Mrpl35, Large ribosomal subunit protein bL35m in Rattus norvegicus

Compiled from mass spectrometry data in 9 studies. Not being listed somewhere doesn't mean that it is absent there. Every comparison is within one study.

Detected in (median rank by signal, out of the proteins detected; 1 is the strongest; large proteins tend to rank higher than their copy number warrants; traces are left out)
- heart	rank 1800 of 6400 (3 studies, 1600 to 3900)
- atrial cardiomyocytes	rank 2400 of 4400 (1 study)
- kidney tubules	rank 3400 of 5900 (1 study)
- glomerulus	rank 3500 of 6200 (1 study)
- INS-1E cells	rank 4500 of 10000 (1 study)
- frontal cortex	rank 3800 of 6700 (1 study)
- cultured neuronal cells	rank 4300 of 6300 (1 study)
- bone marrow mesenchymal stromal cells	rank 4900 of 7300 (1 study)